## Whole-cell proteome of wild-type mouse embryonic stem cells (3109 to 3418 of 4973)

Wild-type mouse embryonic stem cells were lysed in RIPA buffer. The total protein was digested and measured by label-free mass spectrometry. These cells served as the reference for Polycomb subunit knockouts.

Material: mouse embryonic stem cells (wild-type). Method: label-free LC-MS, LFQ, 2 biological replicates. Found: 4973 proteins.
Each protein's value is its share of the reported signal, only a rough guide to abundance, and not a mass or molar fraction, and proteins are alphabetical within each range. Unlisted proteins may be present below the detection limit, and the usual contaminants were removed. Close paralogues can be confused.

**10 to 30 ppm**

| symbol | protein name |
| --- | --- |
| 2310022A10Rik | Uncharacterized protein C19orf47 homolog |
| Abraxas2 | BRISC complex subunit Abraxas 2 |
| Acap2 | Arf-GAP with coiled-coil, ANK repeat and PH domain-containing protein 2 |
| Acot8 | Acyl-coenzyme A thioesterase 8 |
| Acsf2 | Medium-chain acyl-CoA ligase ACSF2, mitochondrial |
| Adat1 | tRNA-specific adenosine deaminase 1 |
| Add1 | Alpha-adducin |
| Add3 | Gamma-adducin |
| Agap3 | Arf-GAP with GTPase, ANK repeat and PH domain-containing protein 3 |
| Alg2 | Alpha-1,3/1,6-mannosyltransferase ALG2 |
| Alkbh5 | RNA demethylase ALKBH5 |
| Anapc2 | Anaphase-promoting complex subunit 2 |
| Anapc5 | Anaphase-promoting complex subunit 5 |
| Ankmy2 | Ankyrin repeat and MYND domain-containing protein 2 |
| Anxa3 | Annexin A3 |
| Anxa5 | Annexin A5 |
| Apmap | Adipocyte plasma membrane-associated protein |
| Appl1 | DCC-interacting protein 13-alpha |
| Ark2n | Protein ARK2N |
| Arl6 | ADP-ribosylation factor-like protein 6 |
| Arln | Sarcoplasmic/endoplasmic reticulum calcium ATPase regulator ARLN |
| Arrb2 | Beta-arrestin-2 |
| Asrgl1 | Isoaspartyl peptidase/L-asparaginase |
| Ate1 | Arginyl-tRNA--protein transferase 1 |
| Atg5 | Autophagy protein 5 |
| Atp6ap1 | V-type proton ATPase subunit S1 |
| Atp6v0a1 | V-type proton ATPase 116 kDa subunit a 1 |
| Atpaf2 | ATP synthase mitochondrial F1 complex assembly factor 2 |
| Atxn3 | Ataxin-3 |
| Aurka | Aurora kinase A |
| Bak1 | Bcl-2 homologous antagonist/killer |
| Bclaf3 | BCLAF1 and THRAP3 family member 3 |
| Bles03 | UPF0696 protein C11orf68 homolog |
| Brd7 | Bromodomain-containing protein 7 |
| Cars2 | Probable cysteine--tRNA ligase, mitochondrial |
| Cc2d1b | Coiled-coil and C2 domain-containing protein 1B |
| Ccdc51 | Mitochondrial potassium channel |
| Ccnt1 | Cyclin-T1 |
| Cdipt | CDP-diacylglycerol--inositol 3-phosphatidyltransferase |
| Cdk6 | Cyclin-dependent kinase 6 |
| Cetn2 | Centrin-2 |
| Cfap36 | Cilia- and flagella-associated protein 36 |
| Cfl2 | Cofilin-2 |
| Chchd4 | Mitochondrial intermembrane space import and assembly protein 40 |
| Chmp6 | Charged multivesicular body protein 6 |
| Ciao2b | Cytosolic iron-sulfur assembly component 2B |
| Cisd3 | CDGSH iron-sulfur domain-containing protein 3, mitochondrial |
| Cldn4 | Claudin-4 |
| Coasy | Bifunctional coenzyme A synthase |
| Cog2 | Conserved oligomeric Golgi complex subunit 2 |
| Commd1 | COMM domain-containing protein 1 |
| Cox15 | Heme A synthase COX15 |
| Crebbp | Histone lysine acetyltransferase CREBBP |
| Crot | Peroxisomal carnitine O-octanoyltransferase |
| Cstb | Cystatin-B |
| Custos | Protein CUSTOS |
| Cxxc1 | CXXC-type zinc finger protein 1 |
| Cyp20a1 | Cytochrome P450 20A1 |
| Dcun1d1 | DCN1-like protein 1 |
| Ddhd2 | Triacylglycerol hydrolase DDHD2 |
| Ddrgk1 | DDRGK domain-containing protein 1 |
| Ddx28 | Probable ATP-dependent RNA helicase DDX28 |
| Ddx31 | ATP-dependent DNA helicase DDX31 |
| Decr1 | 2,4-dienoyl-CoA reductase [(3E)-enoyl-CoA-producing], mitochondrial |
| Def6 | Differentially expressed in FDCP 6 |
| Dgcr8 | Microprocessor complex subunit DGCR8 |
| Dhps | Deoxyhypusine synthase |
| Dhx16 | Pre-mRNA-splicing factor ATP-dependent RNA helicase DHX16 |
| Dip2b | Disco-interacting protein 2 homolog B |
| Dlgap4 | Disks large-associated protein 4 |
| Dmd | Dystrophin |
| Dnajc19 | Mitochondrial import inner membrane translocase subunit TIM14 |
| Dnph1 | 5-hydroxymethyl-dUMP N-hydrolase |
| Dsg2 | Desmoglein-2 |
| Dtd1 | D-aminoacyl-tRNA deacylase 1 |
| Dynlt1 | Dynein light chain Tctex-type 1 |
| Ebp | 3-beta-hydroxysteroid-Delta(8),Delta(7)-isomerase |
| Ech1 | Delta(3,5)-Delta(2,4)-dienoyl-CoA isomerase, mitochondrial |
| Eif4enif1 | Eukaryotic translation initiation factor 4E transporter |
| Eif4g3 | Eukaryotic translation initiation factor 4 gamma 3 |
| Emc3 | ER membrane protein complex subunit 3 |
| Epb41 | Protein 4.1 |
| Ephx1 | Epoxide hydrolase 1 |
| Eps8l2 | Epidermal growth factor receptor kinase substrate 8-like protein 2 |
| Eral1 | GTPase Era, mitochondrial |
| Exoc2 | Exocyst complex component 2 |
| Exoc3 | Exocyst complex component 3 |
| Exoc8 | Exocyst complex component 8 |
| F11r | Junctional adhesion molecule A |
| Fam83h | Protein FAM83H |
| Fkbp15 | FK506-binding protein 15 |
| Fsd1 | Fibronectin type III and SPRY domain-containing protein 1 |
| Fsip2 | Fibrous sheath-interacting protein 2 |
| Ftsj1 | tRNA (cytidine(32)/guanosine(34)-2'-O)-methyltransferase |
| Galnt2 | Polypeptide N-acetylgalactosaminyltransferase 2 |
| Galnt7 | N-acetylgalactosaminyltransferase 7 |
| Gap43 | Neuromodulin |
| Gcfc2 | Intron Large complex component GCFC2 |
| Gigyf1 | GRB10-interacting GYF protein 1 |
| Gltp | Glycolipid transfer protein |
| Gm21994 |  |
| Gm6710 | Predicted gene 14391 |
| Gng5 | Guanine nucleotide-binding protein G(I)/G(S)/G(O) subunit gamma-5 |
| Grk6 | G protein-coupled receptor kinase 6 |
| Gstz1 | Maleylacetoacetate isomerase |
| Gtf3c2 | General transcription factor 3C polypeptide 2 |
| Gtf3c4 | General transcription factor 3C polypeptide 4 |
| H1f10 | H1 histone family, member X |
| Hacd2 | Very-long-chain (3R)-3-hydroxyacyl-CoA dehydratase 2 |
| Haus6 | HAUS augmin-like complex, subunit 6 |
| Haus8 | HAUS augmin-like complex subunit 8 |
| Hck | Tyrosine-protein kinase HCK |
| Heatr5b | HEAT repeat-containing protein 5B |
| Hint2 | Adenosine 5'-monophosphoramidase HINT2 |
| Hltf | Helicase-like transcription factor |
| Hm13 | Signal peptide peptidase |
| Ier3ip1 | Immediate early response 3-interacting protein 1 |
| Ints6 | Integrator complex subunit 6 |
| Isoc2a | Isochorismatase domain-containing protein 2A |
| Ist1 | IST1 homolog |
| Itga3 | Integrin alpha-3 |
| Itpr1 | Inositol 1,4,5-trisphosphate-gated calcium channel ITPR1 |
| Itsn1 | Intersectin-1 |
| Ivd | Isovaleryl-CoA dehydrogenase, mitochondrial |
| Jmjd6 | Bifunctional arginine demethylase and lysyl-hydroxylase JMJD6 |
| Khdc4 | KH homology domain-containing protein 4 |
| Kifbp | KIF-binding protein |
| Klc2 | Kinesin light chain 2 |
| Klf4 | Krueppel-like factor 4 |
| Klhl22 | Kelch-like protein 22 |
| Kmt2b | Histone-lysine N-methyltransferase 2B |
| Kyat3 | Kynurenine--oxoglutarate transaminase 3 |
| Lemd3 | Inner nuclear membrane protein Man1 |
| Lrba | Lipopolysaccharide-responsive and beige-like anchor protein |
| Lrrc57 | Leucine-rich repeat-containing protein 57 |
| Lrrfip1 | Leucine-rich repeat flightless-interacting protein 1 |
| Lrrfip2 | Leucine-rich repeat flightless-interacting protein 2 |
| Lsm8 | U6 snRNA-associated Sm-like protein LSm8 |
| Maea | E3 ubiquitin-protein transferase MAEA |
| Man2b1 | Lysosomal alpha-mannosidase |
| Map1a | Microtubule-associated protein 1A |
| Map2k4 | Dual specificity mitogen-activated protein kinase kinase 4 |
| Map4k5 | Mitogen-activated protein kinase kinase kinase kinase 5 |
| Max | Protein max |
| Maz | Myc-associated zinc finger protein |
| Mcm10 | Protein MCM10 homolog |
| Meaf6 | Chromatin modification-related protein MEAF6 |
| Med25 | Mediator of RNA polymerase II transcription subunit 25 |
| Med4 | Mediator of RNA polymerase II transcription subunit 4 |
| Med8 | Mediator of RNA polymerase II transcription subunit 8 |
| Men1 | Menin |
| Mical1 | [F-actin]-monooxygenase MICAL1 |
| Mindy1 | Ubiquitin carboxyl-terminal hydrolase MINDY-1 |
| Mis18bp1 | Mis18-binding protein 1 |
| Mkln1 | Muskelin |
| Mlf2 | Myeloid leukemia factor 2 |
| Mogs | Mannosyl-oligosaccharide glucosidase |
| Mon2 | Protein MON2 homolog |
| Mpst | 3-mercaptopyruvate sulfurtransferase |
| Mrpl19 | Large ribosomal subunit protein bL19m |
| Mrpl44 | Large ribosomal subunit protein mL44 |
| Mrpl45 | Large ribosomal subunit protein mL45 |
| Mrps26 | Small ribosomal subunit protein mS26 |
| Mrps28 | Small ribosomal subunit protein bS1m |
| Mtarc2 | Mitochondrial amidoxime reducing component 2 |
| Mtpap | Poly(A) RNA polymerase, mitochondrial |
| Mtpn | Myotrophin |
| Myo10 | Unconventional myosin-X |
| Nck1 | SH2/SH3 adapter protein Nck1 |
| Ncor2 | Nuclear receptor corepressor 2 |
| Nde1 | Nuclear distribution protein nudE homolog 1 |
| Ndufaf2 | NADH dehydrogenase [ubiquinone] 1 alpha subcomplex assembly factor 2 |
| Ndufb5 | NADH dehydrogenase [ubiquinone] 1 beta subcomplex subunit 5, mitochondrial |
| Ndufs5 | NADH dehydrogenase [ubiquinone] iron-sulfur protein 5 |
| Necap1 | Adaptin ear-binding coat-associated protein 1 |
| Necap2 | Adaptin ear-binding coat-associated protein 2 |
| Nedd8 | Ubiquitin-like protein NEDD8 |
| Nelfb | Negative elongation factor B |
| Nfx1 | Transcriptional repressor NF-X1 |
| Nhsl3 | NHS-like protein 3 |
| Nqo2 | Ribosyldihydronicotinamide dehydrogenase [quinone] |
| Nrbp1 | Nuclear receptor-binding protein |
| Nt5c3b | 7-methylguanosine phosphate-specific 5'-nucleotidase |
| Nubpl | Iron-sulfur cluster transfer protein NUBPL |
| Nufip1 | FMR1-interacting protein NUFIP1 |
| Nxn | Nucleoredoxin |
| Oxa1l | Mitochondrial inner membrane protein OXA1L |
| Palld | Palladin |
| Pam16 | Mitochondrial import inner membrane translocase subunit TIM16 |
| Pcgf2/Bmi1 | Polycomb group RING finger protein 2 |
| Pcyox1 | Prenylcysteine oxidase 1 |
| Pcyt2 | Ethanolamine-phosphate cytidylyltransferase |
| Pdcd6 | Programmed cell death protein 6 |
| Pdpk1 | 3-phosphoinositide-dependent protein kinase 1 |
| Pdxk | Pyridoxal kinase |
| Pdxp | Chronophin |
| Phf10 | PHD finger protein 10 |
| Pla2g6 | 85/88 kDa calcium-independent phospholipase A2 |
| Plod2 | Procollagen-lysine,2-oxoglutarate 5-dioxygenase 2 |
| Pmm2 | Phosphomannomutase 2 |
| Pole2 | DNA polymerase epsilon subunit 2 |
| Polr2l | DNA-directed RNA polymerases I, II, and III subunit RPABC5 |
| Polr3g | DNA-directed RNA polymerase III subunit RPC7 |
| Ppfibp1 | Liprin-beta-1 |
| Ppm1f | Protein phosphatase 1F |
| Ppp3cb | Serine/threonine-protein phosphatase 2B catalytic subunit beta isoform |
| Ppp6r1 | Serine/threonine-protein phosphatase 6 regulatory subunit 1 |
| Prkag1 | 5'-AMP-activated protein kinase subunit gamma-1 |
| Prkar2a | cAMP-dependent protein kinase type II-alpha regulatory subunit |
| Prmt3 | Protein arginine N-methyltransferase 3 |
| Prodh | Proline dehydrogenase 1, mitochondrial |
| Prpf39 | Pre-mRNA-processing factor 39 |
| Pygb | Glycogen phosphorylase, brain form |
| Q91V76 | Ester hydrolase C11orf54 homolog |
| QNG1 | Queuosine 5'-phosphate N-glycosylase/hydrolase |
| Rab11fip1 | Rab11 family-interacting protein 1 |
| Rab3gap1 | Rab3 GTPase-activating protein catalytic subunit |
| Rabl6 | Rab-like protein 6 |
| Rbm33 | RNA-binding protein 33 |
| Rbm38/Rbm24 | RNA-binding protein 38 |
| Rbm47 | RNA-binding protein 47 |
| Rcn3 | Reticulocalbin-3 |
| Riox1 | Ribosomal oxygenase 1 |
| Rngtt | mRNA-capping enzyme |
| Rptor | Regulatory-associated protein of mTOR |
| Rrp8 | Ribosomal RNA-processing protein 8 |
| RtcA | RNA 3'-terminal phosphate cyclase |
| Scarb2 | Lysosome membrane protein 2 |
| Scly | Selenocysteine lyase |
| Scrn2 | Secernin-2 |
| Sdf2l1 | Stromal cell-derived factor 2-like protein 1 |
| Sec61g | Protein transport protein Sec61 subunit gamma |
| Senp1 | Sentrin-specific protease 1 |
| Setd2 | Histone-lysine N-methyltransferase SETD2 |
| Setd6 | N-lysine methyltransferase SETD6 |
| Sfswap | Splicing factor, suppressor of white-apricot homolog |
| Sh3bp1 | SH3 domain-binding protein 1 |
| Sh3glb1 | Endophilin-B1 |
| Slc12a7 | Solute carrier family 12 member 7 |
| Slc25a22 | Mitochondrial glutamate carrier 1 |
| Slc27a4 | Long-chain fatty acid transport protein 4 |
| Slc6a6 | Sodium- and chloride-dependent taurine transporter |
| Slitrk6 | SLIT and NTRK-like protein 6 |
| Slu7 | Pre-mRNA-splicing factor SLU7 |
| Smc6 | Structural maintenance of chromosomes protein 6 |
| Smyd3 | Histone-lysine N-methyltransferase SMYD3 |
| Snrnp27 | U4/U6.U5 small nuclear ribonucleoprotein 27 kDa protein |
| Sp3 | Transcription factor Sp3 |
| Spag9 | C-Jun-amino-terminal kinase-interacting protein 4 |
| Spcs1 | Signal peptidase complex subunit 1 |
| Spcs2 | Signal peptidase complex subunit 2 |
| Spdl1 | Protein Spindly |
| Spg7 | Mitochondrial inner membrane m-AAA protease component paraplegin |
| Spice1 | Spindle and centriole-associated protein 1 |
| Sptlc2 | Serine palmitoyltransferase 2 |
| Srbd1 | S1 RNA-binding domain-containing protein 1 |
| Srek1 | Splicing regulatory glutamine/lysine-rich protein 1 |
| Steep1 | STING ER exit protein |
| Strn | Striatin |
| Stx7 | Syntaxin-7 |
| Supt4h1b/Supt4h1a | Transcription elongation factor SPT4-B |
| Surf4 | Surfeit locus protein 4 |
| Taco1 | Translational activator of cytochrome c oxidase 1 |
| Taf8 | Transcription initiation factor TFIID subunit 8 |
| Tarbp1 | tRNA (guanosine(18)-2'-O)-methyltransferase TARBP1 |
| Tbcc | Tubulin-specific chaperone C |
| Tcf25 | Ribosome quality control complex subunit TCF25 |
| Tdp1 | Tyrosyl-DNA phosphodiesterase 1 |
| Terf2 | Telomeric repeat-binding factor 2 |
| Tex30 | Testis-expressed protein 30 |
| Timm29 | Mitochondrial import inner membrane translocase subunit Tim29 |
| Tkfc | Triokinase/FMN cyclase |
| Tmem41b | Transmembrane protein 41B |
| Tmem43 | Transmembrane protein 43 |
| Tmem87a | Transmembrane protein 87A |
| Tollip | Toll-interacting protein |
| Topbp1 | DNA topoisomerase 2-binding protein 1 |
| Tp53 | Cellular tumor antigen p53 |
| Trappc5 | Trafficking protein particle complex subunit 5 |
| Trappc8 | Trafficking protein particle complex 8 |
| Triobp | TRIO and F-actin-binding protein |
| Trmt10a | tRNA methyltransferase 10 homolog A |
| Trub1 | Pseudouridylate synthase TRUB1 |
| Tsc2 | Tuberin |
| Tsr2 | Pre-rRNA-processing protein TSR2 homolog |
| Ttc13 | Tetratricopeptide repeat domain 13 |
| Tulp3 | Tubby-related protein 3 |
| Ube2e2 | Ubiquitin-conjugating enzyme E2 E2 |
| Ube2g1 | Ubiquitin-conjugating enzyme E2 G1 |
| Ube2t | Ubiquitin-conjugating enzyme E2 T |
| Ube2v2 | Ubiquitin-conjugating enzyme E2 variant 2 |
| Ulk1 | Serine/threonine-protein kinase ULK1 |
| Unk | RING finger protein unkempt homolog |
| Upf2 | Regulator of nonsense transcripts 2 |
| Vamp8 | Vesicle-associated membrane protein 8 |
| Vps28 | Vacuolar protein sorting-associated protein 28 homolog |
| Vps52 | Vacuolar protein sorting-associated protein 52 homolog |
| Wdr26 | WD repeat-containing protein 26 |
| Wdr4 | tRNA (guanine-N(7)-)-methyltransferase non-catalytic subunit WDR4 |
| Wdr48 | WD repeat-containing protein 48 |
| Wdr6 | tRNA (34-2'-O)-methyltransferase regulator WDR6 |
| Wipi2 | WD repeat domain phosphoinositide-interacting protein 2 |
| Yrdc | Threonylcarbamoyl-AMP synthase |
| Zc3h8 | Zinc finger CCCH domain-containing protein 8 |
| Zfp808 | Zinc finger protein 808 |
| Zfpl1 | Zinc finger protein-like 1 |
| Zfyve26 | Zinc finger FYVE domain-containing protein 26 |
| Zmat3 | Zinc finger matrin-type protein 3 |
| Zmpste24 | CAAX prenyl protease 1 homolog |
| Znf296 | Zinc finger protein 296 |